## bdhA – (R,R)-butanediol dehydrogenase in Bacillus subtilis [O34788]

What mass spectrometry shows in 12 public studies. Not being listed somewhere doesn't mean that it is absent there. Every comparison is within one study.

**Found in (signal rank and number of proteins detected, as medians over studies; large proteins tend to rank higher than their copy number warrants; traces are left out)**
- pellicle biofilm; #150 of 2500 (1 study)
- cultured cells; #140 of 1700 (7 studies, 79 to 480)
- spores and germinating cells; #140 of 1500 (1 study)
- spores; #650 of 1300 (1 study)

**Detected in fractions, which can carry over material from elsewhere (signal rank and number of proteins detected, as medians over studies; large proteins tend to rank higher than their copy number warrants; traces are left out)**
- cultured cells, cytosol; #62 of 930 (2 studies, 61 to 63)
- cultured cells, soluble fraction; #160 of 1700 (1 study)

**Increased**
- Bacillus subtilis PY79 wild-type cells; 3% ethanol (60 min) vs untreated: 2× (n=3)
- Bacillus subtilis PY79 cells with clean deletion of rsbRA-rsbS and all other stressosome components; 3% ethanol (60 min) vs untreated, in stressosome deletion strain: 1.9× (n=3)
- Bacillus subtilis PY79 cells with stop codons in rsbRA and rsbS and deletion of other stressosome components; 3% ethanol (60 min) vs untreated, in rsbRA/rsbS stop-codon strain: 2.4× (n=3)
- Bacillus subtilis cultures grown in LB medium at 37 °C; 60 min at 54 °C vs before heat shock, wild type: 2.2× (n=3)
- Bacillus subtilis cultures grown in LB medium at 37 °C; 60 min at 54 °C vs before heat shock, ymcA deletion: 1.8× (n=3)
- Bacillus subtilis 168 cells grown in LB; transition phase vs late exponential phase, wild type: 2.8× (n=4)
- Bacillus subtilis 168 cells grown in LB; transition phase vs late exponential phase, ymcA deletion: 2.9× (n=4)
- Bacillus subtilis 168 cells grown in LB; transition phase vs late exponential phase, (p)ppGpp0 mutant: 1.9× (n=4)
- Bacillus subtilis 168 cells grown in LB; transition phase vs late exponential phase, (p)ppGpp0 ymcA double mutant: 3.7× (n=4)
- pellicle biofilm of Bacillus subtilis NCIB 3610; 32 h vs 8 h of biofilm growth: 1.6× (n=3)